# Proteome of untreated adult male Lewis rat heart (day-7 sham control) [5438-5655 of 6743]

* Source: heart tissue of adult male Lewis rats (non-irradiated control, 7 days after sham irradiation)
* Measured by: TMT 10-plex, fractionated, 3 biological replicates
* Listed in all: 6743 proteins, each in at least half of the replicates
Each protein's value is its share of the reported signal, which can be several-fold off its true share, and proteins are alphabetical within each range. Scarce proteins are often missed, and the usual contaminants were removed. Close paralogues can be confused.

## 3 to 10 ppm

* A0A096MJ98 – Uncharacterized protein
* A0A0G2K181 – Uncharacterized protein
* A0A0G2K4D5 – Uncharacterized protein
* A0A0G2K6T8 – Uncharacterized protein
* A0A0G2K7N7 – Uncharacterized protein
* Abca2
* Abca3
* Acat2
* Aebp1
* Afap1
* Alg10b
* Amdhd2
* Ankib1
* Ankrd54
* Apon
* Arfrp1
* Arhgef40
* Arl6ip1
* Arl6ip6
* Atp11a
* Atp7a
* B3galt6
* Bak1
* Bccip
* Bcl7c
* Bin2
* Birc2
* Btbd9
* C4bpb
* Calhm5
* Casp9
* Ccdc134
* Ccnyl1
* Cd109
* Cd5l
* Cep85
* Ciao2b
* Clptm1l
* Col2a1
* Commd3
* Commd6
* Cox10
* Crispld2
* Crls1
* Crybb1
* Csdc2
* Ctdsp1
* Ctif
* Cyp2u1
* Cyp4f6
* Cyp4v2
* Dab2ip
* Dcbld2
* Decr2
* Derl2
* Dhrs13
* Dhx36
* Dnaaf5
* Dnajc4
* Dnlz
* Dock4
* Dok7
* Dph5
* Drap1
* Ebag9
* Eed
* Emg1
* Ep400
* Esf1
* Exosc7
* F7IXA1 – Phosphatidylinositol 3-kinase-associated protein
* Fam107b
* Fam91a1
* Fap
* Fbxo11
* Fbxo32
* Gimap5
* Gtf2f1
* Gtf3c4
* Hexdc
* Hmg20a
* Ifngr1
* Ints8
* Jpt2
* Khnyn
* Klhdc4
* Las1l
* Lcat
* Leng1
* Lmbrd2
* LOC100910540
* LOC102546764
* LOC103690175
* Lsm3
* Ltbp3
* M0RBX3 – Uncharacterized protein
* Mafk
* Maged1
* March6
* Masp2
* Med17
* Med6
* Mgat1
* Mlh1
* Mpnd
* Mras
* Mrps21l
* Msmo1
* Msr1
* Mtrr
* Myadml2
* Myl4
* Myo10
* N4bp3
* Naa38
* Nanp
* Nap1l5
* Nat1
* Ndrg3
* Nfkbib
* Nibp
* Nipsnap1
* Oas1k
* Ofd1
* Pacs2
* Papss2
* Pard6b
* Parp4
* Paxx
* Pex2
* Pik3ip1
* Plekha1
* Plscr1
* Plscr4
* Pold1
* Ppil2
* Ppil4
* Ppp1r14c
* Ppp1r8
* Proz
* Prpf40b
* Psmg2
* Pum2
* Q4G008 – Uncharacterized protein KIAA0930 homolog
* Q4QQT5 – Probable isocitrate dehydrogenase [NAD] gamma 2, mitochondrial
* R3hcc1
* Rab3ip
* Ranbp6
* Rangrf
* Rbis
* Rbks
* Rbm6
* Rchy1
* Retreg2
* RGD1304624
* Rgs10
* Rhbdf1
* Rnf181
* Rnf185
* Rnls
* Robo4
* Rpa2
* Rprd2
* Rsf1
* Samd4b
* Sdhaf1
* Sec11c
* Sepsecs
* Sergef
* Setd6
* Sfxn5
* Sh3gl2
* Slc12a9
* Slc35e1
* Smarcd2
* Smg7
* Snrpe
* Sod3
* Spag7
* Srcap
* Srp19
* Stat6
* Stradb
* Sugp1
* Syde1
* Tab2
* Taf9
* Tbc1d10a
* Terf2
* Terf2ip
* Tmem131
* Tmem168
* Tmem179b
* Tmem87a
* Tmem94
* Tpd52l1
* Tram1
* Trim35
* Trmt2a
* Trpv2
* Tusc2
* Txnl4b
* Uros
* Usp20
* Vkorc1l1
* Wdfy3
* Wdr45
* Wdr75
* Wdr92
* Wwp2
* Xpot
* Xylb
* Yif1b
* Yod1
* Zc2hc1a
* Zcchc8
* Zdhhc13
* Zfyve21